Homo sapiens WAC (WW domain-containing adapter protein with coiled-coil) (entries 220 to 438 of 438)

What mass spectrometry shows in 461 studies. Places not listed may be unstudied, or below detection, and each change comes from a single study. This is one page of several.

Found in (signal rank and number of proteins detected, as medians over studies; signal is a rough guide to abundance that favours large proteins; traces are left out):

- 1BR3-hTERT cells  no. 4100 of 7400 (1 study)
- glioblastoma cells  no. 4000 of 7200 (1 study)
- Mast97 cells  no. 4400 of 8700 (1 study)
- peripheral blood leukemia cells  no. 3600 of 5600 (3 studies, 3200 to 3900)
- NT2-D1 cells  no. 3300 of 4800 (1 study)
- SW480 cells  no. 4300 of 7900 (5 studies, 3500 to 4400)
- ARPE-19 cells  no. 4400 of 8300 (1 study)
- LM2 cells  no. 4100 of 7400 (1 study)
- MFM223 and MDA-MB-231 cells  no. 4000 of 6900 (1 study)
- granulosa cells  no. 3700 of 5700 (1 study)
- A-498 cells  no. 4200 of 7400 (1 study)
- PNT1A cells  no. 3600 of 5300 (1 study)
- colon organoids  no. 4200 of 7500 (1 study)
- KCNR cells  no. 4600 of 8700 (1 study)
- DKFZ-BT66 cells  no. 3700 of 5700 (1 study)
- NCI-H1975 cells  no. 4400 of 7900 (1 study)
- iPSC-derived neurons  no. 4100 of 6600 (3 studies, 2500 to 4700)
- LNCaP cells  no. 4100 of 6700 (3 studies, 2400 to 4200)
- medulloblastoma  no. 4400 of 7700 (2 studies, 4000 to 4800)
- DKFZ-BT40 cells  no. 3800 of 5600 (1 study)
- GP2d cells  no. 4000 of 6200 (1 study)
- HT-1080 cells  no. 4700 of 8500 (2 studies, 4000 to 5300)
- A375R cells  no. 3800 of 5600 (1 study)
- ovarian tumor  no. 4400 of 7300 (3 studies, 3200 to 4400)
- fibroblasts (Homo sapiens with human cytomegalovirus)  no. 4100 of 6600 (1 study)
- foreskin fibroblasts  no. 4300 of 7200 (1 study)
- HCCLM3 cells  no. 3900 of 5800 (1 study)
- EBC-1 cells  no. 4300 of 7100 (1 study)
- gastric cancer cell lines  no. 4400 of 7500 (1 study)
- iPSC-derived astrocytes (Homo sapiens with JC polyomavirus)  no. 4500 of 7600 (1 study)
- lung  no. 5100 of 9800 (2 studies, 4700 to 5400)
- A549-ACE2 cells (Homo sapiens with Severe acute respiratory syndrome-related coronavirus)  no. 3900 of 5700 (1 study)
- embryoid bodies  no. 4400 of 7200 (1 study)
- iPSC-derived neuronal cells  no. 4500 of 7600 (1 study)
- Ishikawa cells  no. 4300 of 6800 (1 study)
- brain microvascular endothelial cells  no. 4000 of 5900 (2 studies, 2900 to 5200)
- Caco-2 cells (Homo sapiens with Severe acute respiratory syndrome coronavirus 2)  no. 4500 of 7400 (1 study)
- melanoma cells  no. 4500 of 7400 (1 study)
- hTERT RPE-1 cells  no. 4600 of 7800 (2 studies, 4300 to 5000)
- luminal progenitor cells  no. 4000 of 5800 (1 study)
- PANC-1 cells  no. 4700 of 7800 (3 studies, 3400 to 5100)
- LPS141 cells  no. 4300 of 6600 (1 study)
- LNCaP AI cells  no. 4400 of 6700 (1 study)
- colorectal cancer organoids  no. 4300 of 6400 (1 study)
- HepG2 cells  no. 4700 of 7800 (9 studies, middle half 3500 to 5000)
- medulloblastoma tumor  no. 4900 of 8300 (1 study)
- OECM-1 cells  no. 4400 of 6700 (1 study)
- A549 cells (Homo sapiens with Influenza A virus)  no. 5000 of 8800 (2 studies, 4100 to 6000)
- BE(2)-C cells  no. 4700 of 7400 (1 study)
- OV81.2 cells  no. 4600 of 7200 (1 study)
- kidney tubular epithelial cells  no. 5300 of 9200 (1 study)
- N/TERT-1 keratinocytes  no. 4500 of 6900 (1 study)
- iPSC-derived neural cells  no. 5000 of 8300 (1 study)
- SaOS-2 cells  no. 4700 of 7000 (1 study)
- MelJuSo cells  no. 4600 of 6700 (1 study)
- GAMG cells  no. 4900 of 7400 (1 study)
- A549-hACE2 cells (Homo sapiens with Severe acute respiratory syndrome coronavirus 2)  no. 4700 of 6700 (1 study)
- PC-3 cells  no. 5000 of 7600 (3 studies, 3400 to 5100)
- WM239A cells  no. 4800 of 7100 (1 study)
- A549-hACE2 cells  no. 4700 of 6700 (1 study)
- DAOY cells  no. 4800 of 7000 (1 study)
- prostate cancer organoids  no. 4900 of 7100 (1 study)
- U-87 MG cells  no. 5200 of 7900 (2 studies, 4800 to 5700)
- aortic endothelial cells  no. 5600 of 8600 (1 study)
- head and neck squamous cell carcinoma tumor  no. 5800 of 9200 (1 study)
- endothelial colony forming cells  no. 5600 of 8300 (1 study)
- brain endothelial cells  no. 5800 of 8500 (1 study)
- kidney endothelial cells  no. 5800 of 8500 (1 study)
- lung endothelial cells  no. 5800 of 8500 (1 study)
- liver endothelial cells  no. 5900 of 8400 (1 study)

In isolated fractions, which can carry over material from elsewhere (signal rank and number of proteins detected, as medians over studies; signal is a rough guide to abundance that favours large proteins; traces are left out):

- HEK293 cells, nucleoplasm  no. 540 of 3400 (1 study)
- HEK293F cells, nucleus  no. 1000 of 5100 (1 study)

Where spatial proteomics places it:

- nucleus  U2OS cells, NCI-H1568 cells, NCI-H1975 cells, NCI-H2009 cells, NCI-H727 cells, Flp-In 293 cells, SGBS preadipocytes
- nucleosol  HCC827 cells, MCF7 cells, NCI-H322 cells

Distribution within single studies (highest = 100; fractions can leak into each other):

- autonomic ganglia cancer cell lines 100, haematopoietic and lymphoid cancer cell lines 93, endometrium cancer cell lines 92, prostate cancer cell lines 84, down to pleura cancer cell lines 35
- RKO cells 100, induced pluripotent stem cells 68, HT-29 cells 52
- UT-7 cells 100, HEL92.1.7 cells 93, OCI-AML3 cells 90, THP-1 cells 86, down to HL-60 cells 26
- KYSE-270 cells 100, COR-L24 cells 84, TT cells 67, SU.86.86 cells 47
- PH5CH hepatocytes 100, HLF cells 63, HuH-1 cells 57, HLE cells 51, down to SNU-182 cells 19
- SW1990 cells 100, AsPC-1 cells 85, MIA PaCa-2 cells 78, HPAC cells 67, down to Panc 10.05 cells 13
- PH5CM-LTb1 cells 100, PH5CH cells 89, PH5CH-LTm cells 84, HLF cells 56, down to SNU-182 cells 17

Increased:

- HCMV infection (72 h) vs mock, in wild-type cells [human HFF-1 foreskin fibroblasts]: 1.9× (n=4)
- iPSC 201B7 vs parental dermal fibroblasts [human induced pluripotent stem cells 201B7 vs human dermal fibroblasts HDF1388 in culture]: 1.9× (n=3)
- large cell neuroendocrine carcinoma vs adenocarcinoma [early-stage non-small cell lung cancer tumours]: 1.3× (n=10)
- CPSF6 knockdown vs non-silencing control, both at 37 °C [human U-2 OS osteosarcoma cells]: 1.7× (n=4)

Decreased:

- CR-1-31-B (10 nM, 36 h) vs DMSO [BRAF-inhibitor-resistant human A375R melanoma cells selected with PLX4032]: 1.7× (n=4)
- NS1 G184R vs NS1 G184 virus (dsRNA-binding mutant, F103/M106 background) [human A549 cells]: 1.5× (n=6)
- bleomycin (60 ug/mL, 72 h) vs DMSO control [human A549 lung adenocarcinoma cells]: 1.5× (n=5)
- cisplatin vs dimethylformamide vehicle [human A549 lung carcinoma cells]: 1.7× (n=5)
- SARS-CoV-2 infection (24 h) vs mock [human A549-ACE2 cells]: 1.7× (n=4)
- cortical organoids (IDMA medium) vs undifferentiated iPSCs [10-week cortical organoids differentiated from human induced pluripotent stem cells vs human induced pluripotent stem cells (UCLiOO017-A-1 line)]: 1.8× (n=3)
- cysteine-free medium vs complete medium (24 h) [human HEK293T cells]: 1.6× (n=4)
- MG132 vs DMSO in complete medium [human HEK293T cells]: 1.8× (n=4)
- MG132 vs DMSO in cysteine-free medium [human HEK293T cells]: 1.6× (n=4)
- 14 days on 3D PDMS scaffolds vs day 0 [CD34-positive hematopoietic stem cells from mobilized peripheral blood of healthy donors, expanded in vitro]: 1.6× (n=4)
- narciclasine (24 h) vs DMSO [human HMC3 microglial cells]: 2.1× (n=3)
- Torin2 (24 h) vs DMSO [human HMC3 microglial cells]: 1.9× (n=3)
- PSTK knockout vs wild type, both treated with BSO [human HT-1080 cells]: 1.6× (n=5)
- PHD2 and GSTP1 double knockout vs control [human HT29 colorectal cancer cells]: 1.5× (n=3)
- Zika virus infection vs mock, in empty-vector control cells [human Huh7.5 hepatoma cells transduced with lentivirus]: 2.9× (n=4)
- dengue virus 2 infection vs mock, in empty-vector control cells [human Huh7.5 hepatoma cells transduced with lentivirus]: 2.1× (n=5)
- replicative senescent vs proliferative [NP-40-insoluble fraction of human IMR90 lung fibroblasts]: 1.6× (n=4)
- replicative senescent vs proliferative, both ATP-supplemented [NP-40-insoluble fraction of human IMR90 lung fibroblasts]: 1.5× (n=4)
- replicative senescent vs proliferative, both ATP-supplemented [NP-40-soluble fraction of human IMR90 lung fibroblasts]: 1.6× (n=4)
- Inflachromene (5 days) vs untreated [proliferative early-passage human IMR90 lung fibroblasts]: 1.7× (n=3)
- induced hepatocytes vs iPSCs, both control [induced hepatocytes differentiated from human iPSCs in culture vs human induced pluripotent stem cells]: 1.7× (n=5)
- ATG12 knockout vs wild type [day-12 induced neurons derived from human H9 embryonic stem cells]: 1.3× (n=3)
- day 7 of neuronal induction vs undifferentiated iPSCs [human iPSC-derived cells carrying doxycycline-inducible NGN2, cultured feeder-free]: 1.5× (n=3)
- day 14 of neuronal induction vs undifferentiated iPSCs [human iPSC-derived cells carrying doxycycline-inducible NGN2, cultured feeder-free]: 2.2× (n=3)
- day 60 vs day 5 of maturation, cTnC D65A mutant [human iPSC-derived cardiomyocytes]: 3.9× (n=3)
- day 17 of differentiation vs day 0 [human induced pluripotent stem cells differentiated into keratinocytes in culture]: 1.6× (n=5)
- day 7 of neuronal differentiation vs undifferentiated iPSCs [human KOLF2.1J iPSCs differentiated into neurons in culture]: 1.7× (n=5)
- day 14 of neuronal differentiation vs undifferentiated iPSCs [human KOLF2.1J iPSCs differentiated into neurons in culture]: 1.9× (n=5)
- day 21 of neuronal differentiation vs undifferentiated iPSCs [human KOLF2.1J iPSCs differentiated into neurons in culture]: 1.6× (n=5)
- day 28 of neuronal differentiation vs undifferentiated iPSCs [human KOLF2.1J iPSCs differentiated into neurons in culture]: 2× (n=5)
- day 11 of differentiation vs day 0 iPSCs [human Ff-I01 iPSCs differentiated into hepatocyte-like cells in 2D culture]: 1.5× (n=3)
- day 13 of differentiation vs day 0 iPSCs [human Ff-I01 iPSCs differentiated into hepatocyte-like cells in 2D culture]: 2.1× (n=3)
- day 17 of differentiation vs day 0 iPSCs [human Ff-I01 iPSCs differentiated into hepatocyte-like cells in 2D culture]: 3.9× (n=2)
- day 21 of differentiation vs day 0 iPSCs [human Ff-I01 iPSCs differentiated into hepatocyte-like cells in 2D culture]: 2.6× (n=3)
- heat shock (1 h recovery) vs mock shock [NP-40-soluble proteins of human K562 cells]: 1.7× (n=3)
- compound T (48 h) vs DMSO [human LNCaP cells]: 1.6× (n=3)
- long-term estrogen-deprived (LTED) cells in their own estrogen-free medium vs parental cells in normal medium [human MCF7 breast cancer cells]: 1.5× (n=3)
- long-term estrogen deprivation vs parental regular medium [human MCF7 breast cancer cells]: 1.6× (n=3)
- palbociclib (7 days) vs DMSO, in serum-containing medium [human MDA-MB-231 breast cancer cells]: 1.6× (n=2)
- palbociclib (7 days) vs DMSO, serum-free medium for the last 24 h [human MDA-MB-231 breast cancer cells]: 1.6× (n=3)
- actinomycin D (18 h) vs untreated [human MDA-MB-231 breast cancer cells]: 1.6× (n=5)
- ONECUT2 induction with doxycycline vs uninduced [human NCI-H510 small cell lung cancer cells with doxycycline-inducible ONECUT2]: 2.2× (n=4)
- compound T (48 h) vs DMSO [human NCI-H660 cells]: 1.5× (n=3)
- PC3 prostate cancer cells vs benign RWPE-1 cells, both in MEM [human PC3 prostate cancer cells vs human RWPE-1 benign prostate epithelial cells]: 1.6× (n=3)
- doxycycline-induced EWSR1-FLI1 knockdown vs untreated [human RD-ES Ewing sarcoma cells with doxycycline-inducible EWSR1-FLI1 shRNA]: 1.6× (n=3)
- day 3 vs day 0 of neuronal induction, 2D culture [human ReNcell neural stem cells differentiated into neurons]: 1.4× (n=2)
- day 8 vs day 0 of neuronal induction, 2D culture [human ReNcell neural stem cells differentiated into neurons]: 1.7× (n=2)
- day 18 vs day 0 of neuronal induction, 2D culture [human ReNcell neural stem cells differentiated into neurons]: 1.7× (n=2)
- day 3 vs day 0 of neuronal induction, 3D culture [human ReNcell neural stem cells differentiated into neurons]: 1.6× (n=2); this study has 2 more such comparisons
- FT671 vs DMSO, undifferentiated [human SH-SY5Y neuroblastoma cells]: 2.6× (n=3)
- differentiation for 10 days vs undifferentiated, wild type [human SH-SY5Y neuroblastoma cells]: 1.5× (n=3)
- etoposide-resistant WERI-ETOR vs parental WERI-RB1 [human WERI-RB1 retinoblastoma cells]: quantified only in WERI-RB1 (n=5)
- aging vs control [human WI-38 fibroblast cells]: 2×

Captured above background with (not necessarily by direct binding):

- ARNTL pull-down vs IgG, enzalutamide-resistant 42D cells [RIME pull-downs from human 42D enzalutamide-resistant prostate cancer cells]: quantified only in ARNTL 42D (n=4)
- BRD9-TurboID vs mCherry-TurboID control [streptavidin pull-downs of biotinylated proteins from human A549 cells expressing BRD9-TurboID vs streptavidin pull-downs of biotinylated proteins from human A549 cells expressing mCherry-TurboID]: 7.9× (n=3)
- BirA*-TLK2 pull-down vs BirA* alone [streptavidin pull-downs of biotinylated proteins from human AD-293 cells transiently expressing BirA* fusions, grown with biotin]: 2.3× (n=9)
- XIST RNA FISH+ labeling vs control [streptavidin pull-downs of biotinylated proteins from fixed human cultured cells]: 13× (n=3)
- BirA*-ARGLU1 pull-down vs BirA* alone, both vehicle-treated [BioID streptavidin pull-downs of BirA*-ARGLU1 from human Flp-In T-REx 293 cells vs streptavidin pull-downs of BirA* control from human Flp-In T-REx 293 cells]: quantified only in ARGLU1 vehicle (n=2)
- BirA*-CAPAM pull-down vs BirA* alone [streptavidin BioID pull-downs from human HEK293 T-REx Flp-In cells]: 3.5× (n=3)
- BirA*-CAPAM pull-down vs NLS-BirA* [streptavidin BioID pull-downs from human HEK293 T-REx Flp-In cells]: 5.2× (n=3)
- METTL3-BirA* (C-terminal) pull-down vs BirA* alone [streptavidin BioID pull-downs from human HEK293 T-REx Flp-In cells]: 2.2× (n=4)
- METTL3-BirA* (C-terminal) pull-down vs NLS-BirA* [streptavidin BioID pull-downs from human HEK293 T-REx Flp-In cells]: 2.2× (n=4)
- BirA*-METTL3 (N-terminal) pull-down vs NLS-BirA* [streptavidin BioID pull-downs from human HEK293 T-REx Flp-In cells]: 2× (n=4)
- full-length RNPS1-TurboID vs NLS-TurboID control [streptavidin pull-downs of biotinylated proteins from human HEK293 Flp-In T-REx cells expressing FLAG-TurboID constructs]: quantified only in RNPS1 full-length (n=4)
- BirA*Flag-tLT330 pull-down vs BirA*Flag alone [streptavidin pull-downs from human HEK293 cells]: 2.7× (n=3)
- BirA-RAD18 vs BirA control, both UV-exposed with biotin [streptavidin pull-downs from human HEK-293 cells expressing AP-ubiquitin and BirA constructs]: 2.1× (n=3)
- BioID-Myc-EYA4 pull-down vs BioID-Myc alone [streptavidin pull-downs of biotinylated proteins from human HEK293T cells expressing BioID-Myc constructs]: 3.7× (n=4)
- ERα-Flag BAR without doxycycline vs with doxycycline (ERα-Flag silenced) [anti-Flag BAR pull-downs from human MCF7-Tet-Off cells with inducible ERα-Flag]: 3.1× (n=3)
- ERα BAR vs no-primary-antibody control [BAR pull-downs from human MCF7 cells]: 5.1× (n=3)
- C/EBPα p42-BirA vs BirA alone [neutravidin pull-downs of biotinylated proteins from human NB4 cells expressing BirA ligase]: 4× (n=8)
- TurboID-PML 3MAS mutant vs TurboID alone [streptavidin pull-downs from human U2OS cell lines stably expressing TurboID constructs]: quantified only in PML 3MAS (n=3)

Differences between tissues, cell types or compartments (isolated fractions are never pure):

- late vs early endosomes, infected without amphotericin B [Homo sapiens A549 cells]: 2.2× higher (n=3)
- membrane/organelle fraction vs cytosol, resting cells [Homo sapiens CD4+ T cells]: 2.4× higher (n=3)
- HepG2 cells vs PH5CH hepatocytes [Homo sapiens]: 2.6× lower (n=3)
- HLE cells vs PH5CH hepatocytes [Homo sapiens]: 1.8× lower (n=3)
- CD44-negative GLAST-negative oligodendrocyte-like cells vs CD44-positive GLAST-positive astrocyte-like cells [sorted cells of the IDH1-mutant astrocytoma-derived line LGG275 after growth factor withdrawal]: 1.9× higher (n=3)
- nucleus vs cytosol [human neural stem cells]: 1.5× lower (n=4)
- PC3 vs 22RV1 cells, both vehicle controls in full medium [Homo sapiens]: 2.4× lower (n=2)
- RKO cells vs iPSCs [Homo sapiens]: 1.4× higher (n=3)

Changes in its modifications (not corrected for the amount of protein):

- K486 acetylation (Q9BTA9): MS-275 (3 µM, 24 h) vs untreated [human HAP1 cells]: 1.4× lower (n=3)
- S12 phosphorylation (Q9BTA9): 30 min anti-IgM stimulation vs unstimulated, both with DMSO solvent [human BL-2 Burkitt lymphoma cells]: 1.5× higher (n=2)
- S265 phosphorylation (Q9BTA9): 10% serum (10 min) vs untreated [human cardiac myocytes (HCM) in culture]: 51× lower (n=4)
- S266 phosphorylation (Q9BTA9): 10% serum (10 min) vs untreated [human cardiac myocytes (HCM) in culture]: 7× higher (n=4)
- S266 phosphorylation (Q9BTA9): 10% serum (10 min) vs untreated [human DLD-1 cells]: 2.9× higher (n=4)
- S266 phosphorylation (Q9BTA9): 10% serum (10 min) vs untreated [human MIA PaCa-2 cells]: 2.1× higher (n=4)
- S266 phosphorylation (Q9BTA9): 10% serum (10 min) vs untreated [human ML-1 cells]: 1.9× higher (n=4)
- S351 phosphorylation (Q9BTA9): 10% serum (10 min) vs untreated [human HaCaT cells]: 4.6× higher (n=4)
- S511 phosphorylation (Q9BTA9): activation for 6 h vs unstimulated [human Jurkat T cells]: 2.9× higher (n=3)
- S511 phosphorylation (Q9BTA9): cisplatin for 24 h vs untreated, V5 control cells [human OVCAR5 ovarian cancer cells]: 2.6× lower (n=4)
- S511 phosphorylation (Q9BTA9): cisplatin for 24 h vs untreated, V5-CT45 cells [human OVCAR5 ovarian cancer cells]: 2.2× lower (n=4)
- S511 phosphorylation (Q9BTA9): okadaic acid vs untreated [human retinal pigment epithelial cells]: 1.3× lower (n=3)
- S511 phosphorylation (Q9BTA9): 2 µM rosiglitazone vs solvent control [differentiated human SGBS adipocytes at day 12]: 6.1× lower (n=4)
- S511 phosphorylation (Q9BTA9): differentiated adipocytes (solvent) vs preadipocytes [differentiated human SGBS adipocytes at day 12 vs human SGBS preadipocytes]: 2.8× higher (n=4)
- S525 phosphorylation (Q9BTA9): CT45 siRNA vs control siRNA, carboplatin [human 59M ovarian cancer cells]: quantified only in siCT45 carboplatin (n=4)
- S53 phosphorylation (Q9BTA9): SARS-CoV-2 infection (24 h) vs mock [human A549-ACE2 cells]: 1.8× lower (n=3)
- S53 phosphorylation (Q9BTA9): USP7 inhibitor (4 h) vs untreated [human retinal pigment epithelial cells]: 1.3× lower (n=2)
- S53 phosphorylation (Q9BTA9): okadaic acid vs untreated [human retinal pigment epithelial cells]: 1.5× lower (n=3)
- S53 phosphorylation (Q9BTA9): DYRK1B-SFB overexpression (doxycycline, 36 h) vs DYRK1B control line [human RPE1 epithelial cells]: 1.4× lower (n=2)
- S53 phosphorylation (Q9BTA9): DYRK1A(WT)-SFB overexpression vs parental [human RPE-1 retinal pigment epithelial cells]: 1.5× lower (n=4)
- S53 phosphorylation (Q9BTA9): kinase-dead DYRK1A(K188R)-SFB vs wild-type DYRK1A-SFB overexpression [human RPE-1 retinal pigment epithelial cells]: 1.5× higher (n=4)
- S62 phosphorylation (Q9BTA9): okadaic acid vs untreated [human retinal pigment epithelial cells]: 1.3× lower (n=3)
- S62 phosphorylation (Q9BTA9): 2 µM rosiglitazone vs solvent control [differentiated human SGBS adipocytes at day 12]: 14× lower (n=4)
- S62 phosphorylation (Q9BTA9): differentiated adipocytes (solvent) vs preadipocytes [differentiated human SGBS adipocytes at day 12 vs human SGBS preadipocytes]: quantified only in solvent (n=4)
- S64 phosphorylation (Q9BTA9): okadaic acid vs untreated [human retinal pigment epithelial cells]: 1.3× lower (n=3)
- S64 phosphorylation (Q9BTA9): 2 µM rosiglitazone vs solvent control [differentiated human SGBS adipocytes at day 12]: 7× lower (n=4)
- S64 phosphorylation (Q9BTA9): differentiated adipocytes (solvent) vs preadipocytes [differentiated human SGBS adipocytes at day 12 vs human SGBS preadipocytes]: 20× higher (n=4)
- S94 phosphorylation (Q9BTA9): 2 µM rosiglitazone vs solvent control [differentiated human SGBS adipocytes at day 12]: 2.3× lower (n=4)
- S94 phosphorylation (Q9BTA9): differentiated adipocytes (solvent) vs preadipocytes [differentiated human SGBS adipocytes at day 12 vs human SGBS preadipocytes]: 2.3× higher (n=4)
- S96 phosphorylation (Q9BTA9): hypoxia and glucose deprivation vs normoxia and glucose-replete [human T24 bladder cancer cells]: 2.4× lower (n=3)
- T293 phosphorylation (Q9BTA9): 30 min anti-IgM stimulation vs unstimulated, both with DMSO solvent [human BL-2 Burkitt lymphoma cells]: 1.7× higher (n=2)
- T293 phosphorylation (Q9BTA9): 10% serum (10 min) vs untreated [human BT-474 cells]: 1.6× higher (n=4)
- T293 phosphorylation (Q9BTA9): 10% serum (10 min) vs untreated [human cardiac myocytes (HCM) in culture]: 2.2× higher (n=4)
- T293 phosphorylation (Q9BTA9): 10% serum (10 min) vs untreated [human DLD-1 cells]: 3.3× higher (n=4)
- T293 phosphorylation (Q9BTA9): Salmonella infection (30 min) vs uninfected [human HCT116 cells]: 6.5× higher (n=3)
- T293 phosphorylation (Q9BTA9): Salmonella infection (2 h) vs uninfected [human HCT116 cells]: 3.2× higher (n=3)
- T293 phosphorylation (Q9BTA9): Salmonella infection for 2 h vs 30 min [human HCT116 cells]: 2× lower (n=3)
- T293 phosphorylation (Q9BTA9): cisplatin for 24 h vs untreated, V5 control cells [human OVCAR5 ovarian cancer cells]: 1.8× lower (n=4)
- T293 phosphorylation (Q9BTA9): USP7 inhibitor (2 h) vs untreated [human retinal pigment epithelial cells]: 2.7× higher (n=3)
- T293 phosphorylation (Q9BTA9): USP7 inhibitor (4 h) vs untreated [human retinal pigment epithelial cells]: 2.9× higher (n=2)
- T293 phosphorylation (Q9BTA9): okadaic acid vs untreated [human retinal pigment epithelial cells]: 2.7× higher (n=3)
- T293 phosphorylation (Q9BTA9): SCF (8 min) vs untreated [human skin-derived mast cells cultured from skin]: 2.8× higher (n=3)
- T293 phosphorylation (Q9BTA9): SCF (30 min) vs untreated [human skin-derived mast cells cultured from skin]: 5.1× higher (n=3)
- T293 phosphorylation (Q9BTA9): SCF (8 min) vs untreated [human skin-derived mast cells cultured from foreskin tissue]: 2.8× higher (n=3)
- T293 phosphorylation (Q9BTA9): SCF (30 min) vs untreated [human skin-derived mast cells cultured from foreskin tissue]: 5.1× higher (n=3)
- T457 phosphorylation (Q9BTA9): SARS-CoV-2 infection (24 h) vs mock [human A549-ACE2 cells]: 2.1× lower (n=3)
- T457 phosphorylation (Q9BTA9): 30 min anti-IgM stimulation vs unstimulated, both with DMSO solvent [human BL-2 Burkitt lymphoma cells]: 3.1× lower (n=2)
- T457 phosphorylation (Q9BTA9): orthochromatic stage vs polychromatophilic stage [FACS-sorted erythroid cells from in vitro differentiation of human CD34+ hematopoietic stem and progenitor cells]: 2.1× higher (n=4)
- T457 phosphorylation (Q9BTA9): Salmonella infection (30 min) vs uninfected [human HCT116 cells]: 2.9× lower (n=3)
- T457 phosphorylation (Q9BTA9): Salmonella infection (2 h) vs uninfected [human HCT116 cells]: 2.8× lower (n=3)
- T457 phosphorylation (Q9BTA9): MRTX1257 (24 h) vs DMSO [human MIA PaCa-2 pancreatic cancer cells]: 1.5× higher (n=4)
- T482 phosphorylation (Q9BTA9): vvDD-IL2 vaccinia virus infection vs mock [human PANC-1 pancreatic carcinoma cells]: 2.6× lower (n=4)
- T482 phosphorylation (Q9BTA9): DYRK1A(WT)-SFB overexpression vs parental [human RPE-1 retinal pigment epithelial cells]: 2.6× lower (n=4)
- T482 phosphorylation (Q9BTA9): kinase-dead DYRK1A(K188R)-SFB vs wild-type DYRK1A-SFB overexpression [human RPE-1 retinal pigment epithelial cells]: 2.7× higher (n=4)
- Y95 phosphorylation (Q9BTA9): 10% serum (10 min) vs untreated [human HaCaT cells]: 2.3× lower (n=4)